Prefoldin subunit 2 (Pfdn2), Mus musculus (entries 1 to 193 of 386)

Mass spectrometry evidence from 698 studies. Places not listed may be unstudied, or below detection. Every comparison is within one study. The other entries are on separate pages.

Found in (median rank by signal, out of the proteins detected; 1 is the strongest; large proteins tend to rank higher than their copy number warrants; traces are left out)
mini-oocytes — no. 160 of 6000 (1 study)
full-grown oocytes — no. 190 of 3200 (2 studies, 180 to 210)
pluripotent stem cells — no. 440 of 7000 (1 study)
MII oocytes — no. 340 of 3800 (4 studies, 270 to 730)
monocytic MDSCs — no. 240 of 1900 (1 study)
neuroblastoma tumor — no. 580 of 8200 (2 studies, 490 to 660)
lung adenocarcinoma cells — no. 490 of 5500 (1 study)
pancreatic cancer cells — no. 590 of 7100 (1 study)
Hepa 1-6 cells — no. 550 of 6100 (2 studies, 330 to 770)
1-cell embryo — no. 320 of 2000 (2 studies, 300 to 350)
embryonic cerebral cortex — no. 580 of 6200 (2 studies, 430 to 740)
renal proximal tubule cells — no. 340 of 2000 (1 study)
embryo — no. 590 of 5400 (2 studies, 250 to 930)
RIL-175 cells — no. 360 of 1900 (1 study)
late 2-cell embryo — no. 610 of 5200 (2 studies, 450 to 770)
BMA3.1A7 cells — no. 630 of 5500 (1 study)
spermatocytes — no. 720 of 7000 (1 study)
inhibitory forebrain neurons — no. 530 of 3800 (1 study)
mast cells — no. 710 of 6600 (1 study)
metaphase II oocytes — no. 360 of 1600 (1 study)
2-cell embryo — no. 390 of 1800 (2 studies, 380 to 390)
small cell lung cancer cells — no. 690 of 5700 (1 study)
activated T cells — no. 440 of 2300 (1 study)
Neuro-2a cells — no. 690 of 5200 (4 studies, 520 to 950)
embryonic stem cells — no. 680 of 4900 (26 studies, middle half 540 to 970)
hepatoma cells — no. 900 of 8600 (1 study)
intestinal crypts — no. 620 of 4100 (1 study)
4-cell embryo — no. 410 of 1700 (4 studies, 310 to 700)
B16-F10 cells — no. 870 of 7400 (1 study)
Renca cells — no. 310 of 920 (1 study)
MEF cells — no. 730 of 5100 (1 study)
morula — no. 500 of 2400 (4 studies, 280 to 730)
bone marrow neutrophils — no. 600 of 3400 (3 studies, 86 to 1500)
cultured hippocampal neurons — no. 700 of 4400 (1 study)
late 1-cell embryo — no. 760 of 5200 (2 studies, 670 to 850)
CGR8 cells — no. 830 of 6000 (1 study)
CD8+ T cells — no. 870 of 6500 (14 studies, middle half 640 to 980)
NSC-34 cells — no. 880 of 6300 (1 study)
germinal vesicle oocytes — no. 680 of 3800 (2 studies, 330 to 1000)
Th2 cells — no. 950 of 7200 (2 studies, 370 to 1500)
8-cell embryo — no. 490 of 1900 (4 studies, 380 to 710)
GT1-7 cells — no. 690 of 3700 (1 study)
blood progenitor cells — no. 1000 of 8300 (1 study)
NIH-3T3 cells — no. 780 of 4600 (8 studies, middle half 710 to 1200)
BV-2 cells — no. 900 of 6000 (5 studies, 800 to 2800)
pancreas — no. 1000 of 7400 (2 studies, 330 to 1700)
Hoxb8 progenitor cells — no. 800 of 4800 (1 study)
lung fibroblasts — no. 990 of 7100 (1 study)
thymus — no. 1000 of 7800 (3 studies, 1000 to 1200)
cortical neurons — no. 820 of 4900 (9 studies, middle half 810 to 1000)
KPK cells — no. 720 of 3700 (1 study)
leukemia stem cells — no. 940 of 6100 (2 studies, 820 to 1100)
femur — no. 740 of 3700 (2 studies, 650 to 830)
posterior presomitic mesoderm — no. 1100 of 7400 (1 study)
reticulocytes — no. 560 of 2000 (1 study)
neocortex — no. 910 of 5100 (1 study)
AML12 cells — no. 810 of 4100 (3 studies, 510 to 870)
hematopoietic progenitor cells — no. 1000 of 6600 (1 study)
peritoneal macrophages — no. 1100 of 6800 (1 study)
cultured microglia — no. 1100 of 7000 (1 study)
Th17 cells — no. 910 of 4600 (2 studies, 890 to 930)
blastocyst — no. 870 of 4200 (5 studies, 390 to 1200)
spinal cord neural stem cells — no. 990 of 5400 (1 study)
Hoxb8-derived macrophages — no. 970 of 5100 (2 studies, 760 to 1200)
pancreatic cancer organoids — no. 970 of 5100 (1 study)
gastruloids — no. 960 of 5000 (1 study)
immortalized bone marrow-derived macrophages — no. 860 of 3900 (4 studies, 730 to 990)
Pfa1 embryonic fibroblasts — no. 600 of 1900 (1 study)
somites — no. 1200 of 7500 (1 study)
CD4+ T cells — no. 1100 of 6100 (9 studies, middle half 850 to 1400)
cortical neurons (Mus musculus with West Nile virus) — no. 960 of 4800 (1 study)
T cells — no. 980 of 5100 (4 studies, 780 to 2400)
oocytes — no. 630 of 2000 (7 studies, 400 to 1600)
forearm bone — no. 1100 of 6400 (1 study)
pelvis — no. 1100 of 6100 (1 study)
cortical cultures — no. 730 of 2700 (2 studies, 230 to 1200)
peripheral nerve — no. 770 of 2900 (1 study)
tendon — no. 850 of 3600 (1 study)
small intestine — no. 1100 of 6000 (2 studies, 1000 to 1200)
mIMCD-3 cells — no. 1000 of 5100 (2 studies, 550 to 1500)
intestine — no. 1100 of 6000 (4 studies, 470 to 1400)
macrophages — no. 1100 of 5500 (2 studies, 980 to 1100)
anterior presomitic mesoderm — no. 1200 of 7500 (1 study)
pancreatic beta cells — no. 740 of 2700 (2 studies, 190 to 1300)
neural stem cells — no. 900 of 4000 (3 studies, 820 to 1300)
LM3 cells — no. 1100 of 5800 (1 study)
lens — no. 800 of 3100 (2 studies)
retinal progenitor cells — no. 1000 of 4700 (1 study)
skin fibroblasts — no. 1100 of 5400 (1 study)
cytotoxic T cells — no. 1200 of 6600 (5 studies, 1000 to 1300)
mammary tumor cells — no. 770 of 2800 (2 studies, 750 to 790)
neural progenitor cells — no. 720 of 2400 (3 studies, 680 to 860)
activated B cells — no. 1300 of 7800 (2 studies, 1100 to 1500)
large intestine — no. 1300 of 7300 (1 study)
embryonic fibroblasts — no. 1000 of 4800 (26 studies, middle half 800 to 1500)
cardiac outflow tract — no. 1200 of 6200 (1 study)
head — no. 1200 of 5800 (1 study)
Pfa1 cells — no. 970 of 4100 (1 study)
lymph node T cells — no. 1300 of 7000 (1 study)
C2C12 myotubes — no. 940 of 3700 (4 studies, 540 to 2500)
J774A.1 cells — no. 1200 of 5900 (1 study)
spleen — no. 1300 of 6600 (11 studies, middle half 1100 to 1500)
pre-B cells — no. 850 of 3000 (2 studies, 580 to 1100)
E0771 cells — no. 1200 of 6000 (1 study)
spermatogonia — no. 1200 of 5900 (2 studies, 1100 to 1300)
pancreatic epithelial cells — no. 1200 of 5400 (1 study)
pancreatic islets — no. 1200 of 5700 (6 studies, 820 to 4300)
B16 cells — no. 1200 of 5600 (1 study)
Ba/F3 cells — no. 1200 of 4900 (3 studies, 1100 to 1300)
stomach — no. 1400 of 7700 (3 studies, 1200 to 1700)
RAW264.7 cells — no. 1200 of 4900 (5 studies, 650 to 1900)
granulosa cells — no. 940 of 3200 (1 study)
frontal cortex — no. 1200 of 5400 (2 studies, 970 to 1500)
skin — no. 1200 of 5500 (2 studies, 1100 to 1400)
MH22a cells — no. 1300 of 6300 (1 study)
induced regulatory T cells — no. 1000 of 3800 (1 study)
MPC3 cells — no. 850 of 2500 (1 study)
astrocytes — no. 1400 of 6800 (2 studies, 1200 to 1600)
ventral tegmental area — no. 970 of 3200 (1 study)
cortex — no. 1100 of 4200 (3 studies, 1000 to 1700)
hypothalamus — no. 1200 of 5100 (8 studies, middle half 970 to 1400)
TtT/GF cells — no. 770 of 2000 (1 study)
iKras PDAC cells — no. 1300 of 5100 (1 study)
C2C12 myoblasts — no. 730 of 1700 (1 study)
diaphragm — no. 1400 of 6100 (1 study)
LLC cells — no. 1300 of 5500 (1 study)
retina — no. 1200 of 4400 (11 studies, middle half 880 to 1300)
jejunum — no. 1300 of 5400 (3 studies, 1300 to 3400)
neural retina — no. 1400 of 6200 (2 studies, 1100 to 1700)
ovary — no. 1500 of 6900 (2 studies, 940 to 2100)
Hoxb8-FL cells — no. 940 of 2600 (1 study)
rectus femoris muscle — no. 960 of 2700 (1 study)
fetal liver HSPCs — no. 1100 of 3800 (1 study)
MutuDC cells — no. 1500 of 6400 (1 study)
cortical cultures (Mus musculus with Human alphaherpesvirus 1) — no. 1200 of 4100 (1 study)
skeletal muscle — no. 1100 of 3500 (14 studies, middle half 980 to 1200)
tail tendon — no. 900 of 2300 (1 study)
right ventricle — no. 1300 of 4900 (3 studies, 1000 to 2000)
bone marrow pro/pre-B cells — no. 1200 of 4200 (1 study)
cochlea — no. 720 of 1500 (1 study)
bone marrow-derived macrophages — no. 1100 of 3600 (13 studies, middle half 930 to 1600)
microglia — no. 1500 of 6100 (8 studies, middle half 940 to 1600)
orthotopic ovarian tumor — no. 580 of 930 (1 study)
gonadal adipose tissue — no. 1500 of 6400 (1 study)
muscle-tendon junction — no. 1100 of 3400 (1 study)
preCFU-E bone marrow progenitors — no. 1300 of 4400 (1 study)
intestinal organoids — no. 1300 of 4600 (3 studies, 1100 to 1800)
muscle stem cells — no. 1500 of 5900 (2 studies, 1100 to 1900)
bEnd.3 cells — no. 1400 of 5300 (2 studies, 1300 to 1600)
left ventricle — no. 1400 of 4800 (5 studies, 950 to 1600)
KP-1 cells — no. 1200 of 3600 (1 study)
aorta — no. 1300 of 4000 (4 studies, 1200 to 1500)
spinal cord — no. 1100 of 3300 (6 studies, 550 to 1400)
CT26 cells — no. 920 of 2100 (1 study)
bone marrow — no. 1600 of 6200 (3 studies, 660 to 2100)
brainstem — no. 1400 of 5000 (2 studies, 1300 to 1500)
heart left ventricle — no. 1200 of 3500 (2 studies, 840 to 1600)
spleen T cells — no. 1200 of 3300 (1 study)
cerebellum — no. 1400 of 4500 (10 studies, middle half 1100 to 1500)
splenic red pulp macrophages — no. 1600 of 6400 (1 study)
NCU10K cells — no. 1200 of 3600 (1 study)
lens fiber cells — no. 1000 of 2300 (1 study)
bone marrow-derived dendritic cells (Mus musculus with Murine coronavirus) — no. 1100 of 2600 (1 study)
liver sinusoidal endothelial cells — no. 1700 of 6500 (1 study)
calvarial osteoblasts — no. 1500 of 4800 (1 study)
soleus muscle — no. 1400 of 4500 (6 studies, 580 to 2200)
primary hepatocytes — no. 1500 of 4900 (2 studies, 870 to 2100)
glomeruli — no. 2100 of 9700 (1 study)
forebrain excitatory neurons — no. 1500 of 4700 (1 study)
lung tumor — no. 1500 of 5000 (2 studies, 1400 to 1600)
kidney medullary cells — no. 1400 of 4200 (1 study)
heart — no. 1400 of 4100 (27 studies, middle half 1100 to 1800)
osteoclasts — no. 1300 of 3400 (1 study)
Y1 cells — no. 1300 of 3400 (1 study)
blood plasma — no. 1100 of 2400 (1 study)
subcutaneous white adipose tissue — no. 1700 of 6100 (3 studies, 1500 to 2000)
activated splenocytes — no. 1600 of 5000 (1 study)
back skin — no. 1300 of 3600 (1 study)
cortical projection neurons — no. 840 of 1400 (1 study)
cancer-associated fibroblasts — no. 1600 of 5500 (1 study)
olfactory bulb — no. 1300 of 3600 (3 studies, 930 to 1600)
sublingual gland — no. 1400 of 3900 (1 study)
peritoneal exudate cells — no. 1500 of 4700 (1 study)
oocytes and preimplantation embryos — no. 1100 of 2600 (1 study)
colon — no. 1500 of 4400 (8 studies, middle half 1300 to 1800)
primary myoblasts — no. 1600 of 5000 (2 studies, 800 to 2400)
abscess interface (Mus musculus with Staphylococcus aureus) — no. 1000 of 2200 (1 study)
hippocampal CA pyramidal cell layer — no. 1400 of 3800 (1 study)
colonic mucus — no. 880 of 1500 (1 study)
kidney abscess (Mus musculus with Staphylococcus aureus) — no. 1000 of 2100 (1 study)
type II pneumocytes — no. 920 of 1600 (1 study)
blood basophils — no. 1400 of 3700 (1 study)
immortalized macrophages — no. 1300 of 3400 (2 studies, 650 to 2000)